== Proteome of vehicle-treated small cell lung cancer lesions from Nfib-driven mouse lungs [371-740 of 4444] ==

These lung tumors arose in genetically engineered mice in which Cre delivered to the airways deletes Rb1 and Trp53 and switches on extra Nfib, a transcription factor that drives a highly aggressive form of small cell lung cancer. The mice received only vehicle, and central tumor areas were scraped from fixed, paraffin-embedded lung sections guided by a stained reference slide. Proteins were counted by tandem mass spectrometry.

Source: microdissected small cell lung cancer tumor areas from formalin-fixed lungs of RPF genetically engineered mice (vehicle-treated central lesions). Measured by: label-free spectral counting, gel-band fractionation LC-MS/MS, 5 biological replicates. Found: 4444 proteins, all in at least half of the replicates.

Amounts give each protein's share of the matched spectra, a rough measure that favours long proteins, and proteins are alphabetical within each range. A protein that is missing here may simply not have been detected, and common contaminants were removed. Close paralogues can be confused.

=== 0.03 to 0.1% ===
Gene,Protein id,Protein
A1bg,Q19LI2,Alpha-1B-glycoprotein
Aars1,Q8BGQ7,"Alanine--tRNA ligase, cytoplasmic"
Abce1,P61222,ATP-binding cassette sub-family E member 1
Acaca,Q5SWU9,Acetyl-CoA carboxylase 1
Acadl,P51174,"Long-chain specific acyl-CoA dehydrogenase, mitochondrial"
Acadvl,P50544,"Very long-chain specific acyl-CoA dehydrogenase, mitochondrial"
Acat2,Q8CAY6,"Acetyl-CoA acetyltransferase, cytosolic"
Acin1,Q9JIX8,Apoptotic chromatin condensation inducer in the nucleus
Aco1,P28271,Cytoplasmic aconitate hydratase
Actr1a,P61164,Alpha-centractin
Actr2,P61161,Actin-related protein 2
Ager,Q62151,Advanced glycosylation end product-specific receptor
Aimp1,P31230,Aminoacyl tRNA synthase complex-interacting multifunctional protein 1
Ak2,Q9WTP6,"Adenylate kinase 2, mitochondrial"
Akr1a1,Q9JII6,Aldo-keto reductase family 1 member A1
Akr1b1,P45376,Aldo-keto reductase family 1 member B1
Alad,P10518,Delta-aminolevulinic acid dehydratase
Aldh18a1,Q9Z110,Delta-1-pyrroline-5-carboxylate synthase
Aldoc,P05063,Fructose-bisphosphate aldolase C
Alyref/Alyref2,O08583,THO complex subunit 4
Anp32b,Q9EST5,Acidic leucine-rich nuclear phosphoprotein 32 family member B
Anp32e,P97822,Acidic leucine-rich nuclear phosphoprotein 32 family member E
Anxa11,P97384,Annexin A11
Anxa3,O35639,Annexin A3
Anxa4,P97429,Annexin A4
Ap2a2,P17427,AP-2 complex subunit alpha-2
Apex1,P28352,DNA repair nuclease/redox regulator APEX1
Api5,O35841,Apoptosis inhibitor 5
Arcn1,Q5XJY5,Coatomer subunit delta
Arf1/Arf3,P84078,ADP-ribosylation factor 1
Arpc2,Q9CVB6,Actin-related protein 2/3 complex subunit 2
Atp5f1c,Q91VR2,"ATP synthase F(1) complex subunit gamma, mitochondrial"
Atp5pb,Q9CQQ7,"ATP synthase peripheral stalk subunit b, mitochondrial"
Atp5pd,Q9DCX2,"ATP synthase peripheral stalk subunit d, mitochondrial"
Atp5po,Q9DB20,"ATP synthase peripheral stalk subunit OSCP, mitochondrial"
Atp6v1e1/Atp6v1e2,P50518,V-type proton ATPase subunit E 1
Atxn2l,Q7TQH0,Ataxin-2-like protein
Bgn,P28653,Biglycan
Bub3,Q9WVA3,Mitotic checkpoint protein BUB3
C4b,P01029,Complement C4-B
Ca2,P00920,Carbonic anhydrase 2
Cacna2d1,O08532,Voltage-dependent calcium channel subunit alpha-2/delta-1
Cad/Cps1,B2RQC6,Multifunctional protein CAD
Caprin1,Q60865,Caprin-1
Capza2,P47754,F-actin-capping protein subunit alpha-2
Capzb,P47757,F-actin-capping protein subunit beta
Carmil1,Q6EDY6,F-actin-uncapping protein LRRC16A
Cbr1,P48758,Carbonyl reductase [NADPH] 1
Cbx3,P23198,Chromobox protein homolog 3
Cbx5,Q61686,Chromobox protein homolog 5
Ccar2,Q8VDP4,Cell cycle and apoptosis regulator protein 2
Cdc37,Q61081,Hsp90 co-chaperone Cdc37
Cdc5l,Q6A068,Cell division cycle 5-like protein
Cdk1,P11440,Cyclin-dependent kinase 1
Celf2,Q9Z0H4,CUGBP Elav-like family member 2
Cenpv,Q9CXS4,Centromere protein V
Ces1d/Ces1e,Q8VCT4,Carboxylesterase 1D
Cfb,P04186,Complement factor B
Clic1,Q9Z1Q5,Chloride intracellular channel protein 1
Clic4,Q9QYB1,Chloride intracellular channel protein 4
Clu,Q06890,Clusterin
Cmpk1,Q9DBP5,UMP-CMP kinase
Cndp2,Q9D1A2,Cytosolic non-specific dipeptidase
Cnn1,Q08091,Calponin-1
Cnot1,Q6ZQ08,CCR4-NOT transcription complex subunit 1
Copa,Q8CIE6,Coatomer subunit alpha
Copb1,Q9JIF7,Coatomer subunit beta
Copb2,O55029,Coatomer subunit beta'
Cops4,O88544,COP9 signalosome complex subunit 4
Cox4i1,P19783,"Cytochrome c oxidase subunit 4 isoform 1, mitochondrial"
Csde1,Q91W50,Cold shock domain-containing protein E1
Cse1l,Q9ERK4,Exportin-2
Csnk2a1,Q60737,Casein kinase II subunit alpha
Csrp1,P97315,Cysteine and glycine-rich protein 1
Ctbp1,O88712,C-terminal-binding protein 1
Ctnna1/Ctnna3,P26231,Catenin alpha-1
Ctnnb1,Q02248,Catenin beta-1
Cul3,Q9JLV5,Cullin-3
Cycs,P62897,"Cytochrome c, somatic"
Dars1,Q922B2,"Aspartate--tRNA ligase, cytoplasmic"
Dcps,Q9DAR7,m7GpppX diphosphatase
Dctn1,O08788,Dynactin subunit 1
Dctn2,Q99KJ8,Dynactin subunit 2
Ddi2/Ddi1,A2ADY9,Protein DDI1 homolog 2
Ddost,O54734,Dolichyl-diphosphooligosaccharide--protein glycosyltransferase 48 kDa subunit
Ddx42,Q810A7,ATP-dependent RNA helicase DDX42
Ddx46,Q569Z5,Probable ATP-dependent RNA helicase DDX46
Ddx6,P54823,Probable ATP-dependent RNA helicase DDX6
Dlat,Q8BMF4,"Dihydrolipoyllysine-residue acetyltransferase component of pyruvate dehydrogenase complex, mitochondrial"
Dld,O08749,"Dihydrolipoyl dehydrogenase, mitochondrial"
Dnaja1,P63037,DnaJ homolog subfamily A member 1
Dnajc8,Q6NZB0,DnaJ homolog subfamily C member 8
Dnajc9,Q91WN1,DnaJ homolog subfamily C member 9
Dnm1l,Q8K1M6,Dynamin-1-like protein
Dnm2,P39054,Dynamin-2
Dnmt3a/Dnmt3b,O88508,DNA (cytosine-5)-methyltransferase 3A
Dnpep,Q9Z2W0,Aspartyl aminopeptidase
Dpp3,Q99KK7,Dipeptidyl peptidase 3
Dpysl4,O35098,Dihydropyrimidinase-related protein 4
Dpysl5,Q9EQF6,Dihydropyrimidinase-related protein 5
Dstn,Q9R0P5,Destrin
Eef1d,P57776,Elongation factor 1-delta
Efhd2,Q9D8Y0,EF-hand domain-containing protein D2
Ehd1,Q9WVK4,EH domain-containing protein 1
Ehd2,Q8BH64,EH domain-containing protein 2
Ehd4,Q9EQP2,EH domain-containing protein 4
Eif2s2,Q99L45,Eukaryotic translation initiation factor 2 subunit 2
Eif2s3x,Q9Z0N1,"Eukaryotic translation initiation factor 2 subunit 3, X-linked"
Eif3d,O70194,Eukaryotic translation initiation factor 3 subunit D
Eif3e,P60229,Eukaryotic translation initiation factor 3 subunit E
Eif3g,Q9Z1D1,Eukaryotic translation initiation factor 3 subunit G
Eif3i,Q9QZD9,Eukaryotic translation initiation factor 3 subunit I
Eif3l,Q8QZY1,Eukaryotic translation initiation factor 3 subunit L
Eif4b,Q8BGD9,Eukaryotic translation initiation factor 4B
Eif4g2,Q62448,Eukaryotic translation initiation factor 4 gamma 2
Eif4h,Q9WUK2,Eukaryotic translation initiation factor 4H
Eif5a/Eif5a2,P63242,Eukaryotic translation initiation factor 5A-1
Epb41,P48193,Protein 4.1
Epb41l3,Q9WV92,Band 4.1-like protein 3
Esyt1,Q3U7R1,Extended synaptotagmin-1
Etfa,Q99LC5,"Electron transfer flavoprotein subunit alpha, mitochondrial"
Etfb,Q9DCW4,Electron transfer flavoprotein subunit beta
Ewsr1,Q61545,RNA-binding protein EWS
FAM120A,Q6A0A9,Constitutive coactivator of PPAR-gamma-like protein 1
Farsb,Q9WUA2,Phenylalanine--tRNA ligase beta subunit
Fkbp3,Q62446,Peptidyl-prolyl cis-trans isomerase FKBP3
Fkbp5,Q64378,Peptidyl-prolyl cis-trans isomerase FKBP5
Fth1,P09528,Ferritin heavy chain
Fxr1,Q61584,RNA-binding protein FXR1
Glod4,Q9CPV4,Glyoxalase domain-containing protein 4
Glrx3,Q9CQM9,Glutaredoxin-3
Gnai2/Gnat1/Gnat3/…,P08752,Guanine nucleotide-binding protein G(i) subunit alpha-2
Gnb1,P62874,Guanine nucleotide-binding protein G(I)/G(S)/G(T) subunit beta-1
Gnb2/Gnb4,P62880,Guanine nucleotide-binding protein G(I)/G(S)/G(T) subunit beta-2
Got1,P05201,"Aspartate aminotransferase, cytoplasmic"
Gspt1/Gspt2,Q8R050,Eukaryotic peptide chain release factor GTP-binding subunit ERF3A
Gstm1,P10649,Glutathione S-transferase Mu 1
Gstm2/Gstm6,P15626,Glutathione S-transferase Mu 2
Gstp1/Gstp2,P19157,Glutathione S-transferase P 1
H1-0,P10922,Histone H1.0
H1-3,P43277,Histone H1.3
H2-D1,P01899,"H-2 class I histocompatibility antigen, D-B alpha chain"
Hadhb,Q99JY0,"Trifunctional enzyme subunit beta, mitochondrial"
Hdac1,O09106,Histone deacetylase 1
Hdgf,P51859,Hepatoma-derived growth factor
Hdlbp,Q8VDJ3,Vigilin
Hint1,P70349,Adenosine 5'-monophosphoramidase HINT1
Hist2h2aa1/H2ac20,Q6GSS7,Histone H2A type 2-A
Hmgb3,O54879,High mobility group protein B3
Hnrnpdl,Q9Z130,Heterogeneous nuclear ribonucleoprotein D-like
Hnrnpul1,Q8VDM6,Heterogeneous nuclear ribonucleoprotein U-like protein 1
Hspa4l,P48722,Heat shock 70 kDa protein 4L
Hspe1,Q64433,"10 kDa heat shock protein, mitochondrial"
Hsph1,Q61699,Heat shock protein 105 kDa
Iap,P03975,IgE-binding protein
Iars1,Q8BU30,"Isoleucine--tRNA ligase, cytoplasmic"
Idh1,O88844,Isocitrate dehydrogenase [NADP] cytoplasmic
Ighg1,P01868,Ig gamma-1 chain C region secreted form
Ilf2,Q9CXY6,Interleukin enhancer-binding factor 2
Ilk,O55222,Scaffold protein ILK
Inmt,P40936,Indolethylamine N-methyltransferase
Ipo7,Q9EPL8,Importin-7
Itgb1,P09055,Integrin beta-1
Itih4,A6X935,"Inter alpha-trypsin inhibitor, heavy chain 4"
Kars1,Q99MN1,Lysine--tRNA ligase
Kdm1a,Q6ZQ88,Lysine-specific histone demethylase 1A
Khdrbs1,Q60749,"KH domain-containing, RNA-binding, signal transduction-associated protein 1"
Klc1,O88447,Kinesin light chain 1
Klhl41/Ankrd24,A2AUC9,Kelch-like protein 41
Lap3,Q9CPY7,Cytosol aminopeptidase
Lasp1,Q61792,LIM and SH3 domain protein 1
Lcp1,Q61233,Plastin-2
Lonp1,Q8CGK3,"Lon protease homolog, mitochondrial"
Lrpprc,Q6PB66,"Leucine-rich PPR motif-containing protein, mitochondrial"
Lrrc59,Q922Q8,Leucine-rich repeat-containing protein 59
Lta4h,P24527,Leukotriene A-4 hydrolase
Luc7l2,Q7TNC4,Putative RNA-binding protein Luc7-like 2
Macroh2a2,Q8CCK0,Core histone macro-H2A.2
Map2,P20357,Microtubule-associated protein 2
Map4,P27546,Microtubule-associated protein 4
Mapk1/Mapk4/Mapk6,P63085,Mitogen-activated protein kinase 1
Mapk3,Q63844,Mitogen-activated protein kinase 3
Mapre1,Q61166,Microtubule-associated protein RP/EB family member 1
Marcks,P26645,Myristoylated alanine-rich C-kinase substrate
Mars1,Q68FL6,"Methionine--tRNA ligase, cytoplasmic"
Mb,P04247,Myoglobin
Mta2,Q9R190,Metastasis-associated protein MTA2
Mtco2,P00405,Cytochrome c oxidase subunit 2
Mthfd1,Q922D8,"C-1-tetrahydrofolate synthase, cytoplasmic"
Myg1,Q9JK81,MYG1 exonuclease
Myh14,Q6URW6,Myosin-14
Myh6,Q02566,Myosin-6
Myl12b,Q3THE2,Myosin regulatory light chain 12B
Myl6,Q60605,Myosin light polypeptide 6
Myo1c,Q9WTI7,Unconventional myosin-Ic
Myo5a,Q99104,Unconventional myosin-Va
Naa15,Q80UM3,"N-alpha-acetyltransferase 15, NatA auxiliary subunit"
Nampt,Q99KQ4,Nicotinamide phosphoribosyltransferase
Nap1l4,Q78ZA7,Nucleosome assembly protein 1-like 4
Nars1,Q8BP47,"Asparagine--tRNA ligase, cytoplasmic"
Ncapd2,Q8K2Z4,Condensin complex subunit 1
Ndufv1,Q91YT0,"NADH dehydrogenase [ubiquinone] flavoprotein 1, mitochondrial"
Nmral1,Q8K2T1,NmrA-like family domain-containing protein 1
Nop56,Q9D6Z1,Nucleolar protein 56
Nop58,Q6DFW4,Nucleolar protein 58
Npepps,Q11011,Puromycin-sensitive aminopeptidase
Nsf,P46460,Vesicle-fusing ATPase
Nsfl1c,Q9CZ44,NSFL1 cofactor p47
Nsun2,Q1HFZ0,RNA cytosine C(5)-methyltransferase NSUN2
Nudt21,Q9CQF3,Cleavage and polyadenylation specificity factor subunit 5
Otub1,Q7TQI3,Ubiquitin thioesterase OTUB1
Oxct1,Q9D0K2,"Succinyl-CoA:3-ketoacid coenzyme A transferase 1, mitochondrial"
Pafah1b1,P63005,Platelet-activating factor acetylhydrolase IB subunit beta
Pak2,Q8CIN4,Serine/threonine-protein kinase PAK 2
Park7,Q99LX0,Parkinson disease protein 7 homolog
Pc,Q05920,"Pyruvate carboxylase, mitochondrial"
Pcbp2,Q61990,Poly(rC)-binding protein 2
Pdcd6ip,Q9WU78,Programmed cell death 6-interacting protein
Pdhb,Q9D051,"Pyruvate dehydrogenase E1 component subunit beta, mitochondrial"
Pdia4,P08003,Protein disulfide-isomerase A4
Pdia6,Q922R8,Protein disulfide-isomerase A6
Pds5a,Q6A026,Sister chromatid cohesion protein PDS5 homolog A
Pfas,Q5SUR0,Phosphoribosylformylglycinamidine synthase
Pfkp,Q9WUA3,"ATP-dependent 6-phosphofructokinase, platelet type"
Pgd,Q9DCD0,"6-phosphogluconate dehydrogenase, decarboxylating"
Pgm1,Q9D0F9,Phosphoglucomutase-1
Pgrmc1,O55022,Membrane-associated progesterone receptor component 1
Phb1,P67778,Prohibitin 1
Phb2,O35129,Prohibitin-2
Pnn,O35691,Pinin
Pold1,P52431,DNA polymerase delta catalytic subunit
Polr2a,P08775,DNA-directed RNA polymerase II subunit RPB1
Polr2b,Q8CFI7,DNA-directed RNA polymerase II subunit RPB2
Ppa1,Q9D819,Inorganic pyrophosphatase
Ppib,P24369,Peptidyl-prolyl cis-trans isomerase B
Ppp2cb,P62715,Serine/threonine-protein phosphatase 2A catalytic subunit beta isoform
Prdx4,O08807,Peroxiredoxin-4
Prdx5,P99029,"Peroxiredoxin-5, mitochondrial"
Prmt1/Prmt8,Q9JIF0,Protein arginine N-methyltransferase 1
Prps1,Q9D7G0,Ribose-phosphate pyrophosphokinase 1
Prrc2c,Q3TLH4,Protein PRRC2C
Psat1,Q99K85,Phosphoserine aminotransferase
Psma1,Q9R1P4,Proteasome subunit alpha type-1
Psma3,O70435,Proteasome subunit alpha type-3
Psma5,Q9Z2U1,Proteasome subunit alpha type-5
Psma6,Q9QUM9,Proteasome subunit alpha type-6
Psma7/Psma8,Q9Z2U0,Proteasome subunit alpha type-7
Psmb1,O09061,Proteasome subunit beta type-1
Psmb3,Q9R1P1,Proteasome subunit beta type-3
Psmc1,P62192,26S proteasome regulatory subunit 4
Psmc3,O88685,26S proteasome regulatory subunit 6A
Psmc4,P54775,26S proteasome regulatory subunit 6B
Psmc5,P62196,26S proteasome regulatory subunit 8
Psmd1,Q3TXS7,26S proteasome non-ATPase regulatory subunit 1
Psmd13,Q9WVJ2,26S proteasome non-ATPase regulatory subunit 13
Psmd3,P14685,26S proteasome non-ATPase regulatory subunit 3
Psmd6,Q99JI4,26S proteasome non-ATPase regulatory subunit 6
Psmd7,P26516,26S proteasome non-ATPase regulatory subunit 7
Psme1,P97371,Proteasome activator complex subunit 1
Puf60,Q3UEB3,Poly(U)-binding-splicing factor PUF60
Purb/Purg,O35295,Transcriptional regulator protein Pur-beta
Pygb,Q8CI94,"Glycogen phosphorylase, brain form"
Rab11b/Rab11a,P46638,Ras-related protein Rab-11B
Rab14,Q91V41,Ras-related protein Rab-14
Rab2a,P53994,Ras-related protein Rab-2A
Rab6a,P35279,Ras-related protein Rab-6A
Rab7a,P51150,Ras-related protein Rab-7a
Rac1/Rac3,P63001,Ras-related C3 botulinum toxin substrate 1
Rad21/Rad21l1,Q61550,Double-strand-break repair protein rad21 homolog
Raly,Q64012,RNA-binding protein Raly
Ranbp1,P34022,Ran-specific GTPase-activating protein
Ranbp2,Q9ERU9,E3 SUMO-protein ligase RanBP2
Raver1,Q9CW46,Ribonucleoprotein PTB-binding 1
Rbbp7,Q60973,Histone-binding protein RBBP7
Rbm25,B2RY56,RNA-binding protein 25
Rbm3,O89086,RNA-binding protein 3
Rbm39,Q8VH51,RNA-binding protein 39
Rcc1,Q8VE37,Regulator of chromosome condensation
Rhoa,Q9QUI0,Transforming protein RhoA
Rpl10/Rpl10l,Q6ZWV3,Large ribosomal subunit protein uL16
Rpl10a,P53026,Large ribosomal subunit protein uL1
Rpl12,P35979,Large ribosomal subunit protein uL11
Rpl13,P47963,Large ribosomal subunit protein eL13
Rpl17,Q9CPR4,Large ribosomal subunit protein uL22
Rpl18,P35980,Large ribosomal subunit protein eL18
Rpl18a,P62717,Large ribosomal subunit protein eL20
Rpl23a,P62751,Large ribosomal subunit protein uL23
Rpl24,Q8BP67,Large ribosomal subunit protein eL24
Rpl26,P61255,Large ribosomal subunit protein uL24
Rpl27,P61358,Large ribosomal subunit protein eL27
Rpl8,P62918,Large ribosomal subunit protein uL2
Rpl9,P51410,Large ribosomal subunit protein uL6
Rpn2,Q9DBG6,Dolichyl-diphosphooligosaccharide--protein glycosyltransferase subunit 2
Rps10,P63325,Small ribosomal subunit protein eS10
Rps12,P63323,Small ribosomal subunit protein eS12
Rps14,P62264,Small ribosomal subunit protein uS11
Rps19,Q9CZX8,Small ribosomal subunit protein eS19
Rps2,P25444,Small ribosomal subunit protein uS5
Rps5,P97461,Small ribosomal subunit protein uS7
Rps6,P62754,Small ribosomal subunit protein eS6
Rps7,P62082,Small ribosomal subunit protein eS7
Rrm1,P07742,Ribonucleoside-diphosphate reductase large subunit
Rufy3/Rufy2,Q9D394,Protein RUFY3
Ruvbl1,P60122,RuvB-like 1
Ruvbl2,Q9WTM5,RuvB-like 2
Safb,D3YXK2,Scaffold attachment factor B1
Sarnp,Q9D1J3,SAP domain-containing ribonucleoprotein
Sart3,Q9JLI8,"Spliceosome associated factor 3, U4/U6 recycling protein"
Sec31a,Q3UPL0,Protein transport protein Sec31A
Septin2,P42208,Septin-2
Septin9,Q80UG5,Septin-9
Serpina1b,P22599,Alpha-1-antitrypsin 1-2
Serpinb6,Q60854,Serpin B6
Serpinf2,Q61247,Alpha-2-antiplasmin
Set,Q9EQU5,Protein SET
Sf1,Q64213,Splicing factor 1
Sf3a3,Q9D554,Splicing factor 3A subunit 3
Sin3a,Q60520,Paired amphipathic helix protein Sin3a
Slc25a12,Q8BH59,"Electrogenic aspartate/glutamate antiporter SLC25A12, mitochondrial"
Slc25a3,Q8VEM8,Solute carrier family 25 member 3
Slc25a5,P51881,ADP/ATP translocase 2
Smchd1,Q6P5D8,Structural maintenance of chromosomes flexible hinge domain-containing protein 1
Snrnp70,Q62376,U1 small nuclear ribonucleoprotein 70 kDa
Snrpa1,P57784,U2 small nuclear ribonucleoprotein A'
Snrpd2,P62317,Small nuclear ribonucleoprotein Sm D2
Snw1,Q9CSN1,SNW domain-containing protein 1
Snx2,Q9CWK8,Sorting nexin-2
Sod1,P08228,Superoxide dismutase [Cu-Zn]
Srp68,Q8BMA6,Signal recognition particle subunit SRP68
Srsf2,Q62093,Serine/arginine-rich splicing factor 2
Srsf3,P84104,Serine/arginine-rich splicing factor 3
Srsf7,Q8BL97,Serine/arginine-rich splicing factor 7
St13,Q99L47,Hsc70-interacting protein
Stat3,P42227,Signal transducer and activator of transcription 3
Stxbp1,O08599,Syntaxin-binding protein 1
Supt5h,O55201,Transcription elongation factor SPT5
Tardbp,Q921F2,TAR DNA-binding protein 43
Tcea1/Tcea2,P10711,Transcription elongation factor A protein 1
Tcerg1/Tcerg1l,Q8CGF7,Transcription elongation regulator 1
Thop1,Q8C1A5,Thimet oligopeptidase
Tjp1,P39447,Tight junction protein 1
Tjp2,Q9Z0U1,Tight junction protein 2
Tnpo1,Q8BFY9,Transportin-1
Tpm1,P58771,Tropomyosin alpha-1 chain
Tpp2,Q64514,Tripeptidyl-peptidase 2
Tpt1,P63028,Translationally-controlled tumor protein
Tra2b,P62996,Transformer-2 protein homolog beta
Trap1,Q9CQN1,"Heat shock protein 75 kDa, mitochondrial"
Tsn,Q62348,Translin
Ttr,P07309,Transthyretin
Txlna,Q6PAM1,Alpha-taxilin
Txnl1,Q8CDN6,Thioredoxin-like protein 1
U2af2,P26369,Splicing factor U2AF 65 kDa subunit
U2surp,Q6NV83,U2 snRNP-associated SURP motif-containing protein
Ubap2l,Q80X50,Ubiquitin-associated protein 2-like
Ube2n,P61089,Ubiquitin-conjugating enzyme E2 N
Ubr4,A2AN08,E3 ubiquitin-protein ligase UBR4
Ubtf,P25976,Nucleolar transcription factor 1
Uggt1,Q6P5E4,UDP-glucose:glycoprotein glucosyltransferase 1
Usp14,Q9JMA1,Ubiquitin carboxyl-terminal hydrolase 14
Usp7,Q6A4J8,Ubiquitin carboxyl-terminal hydrolase 7
Vapa,Q9WV55,Vesicle-associated membrane protein-associated protein A
Vdac2,Q60930,Non-selective voltage-gated ion channel VDAC2
Vps35,Q9EQH3,Vacuolar protein sorting-associated protein 35
Vtn,P29788,Vitronectin
Wars1,P32921,"Tryptophan--tRNA ligase, cytoplasmic"
Wdr1,O88342,WD repeat-containing protein 1
Xpo5,Q924C1,Exportin-5
Xrn2,Q9DBR1,5'-3' exoribonuclease 2
Ywhah,P68510,14-3-3 protein eta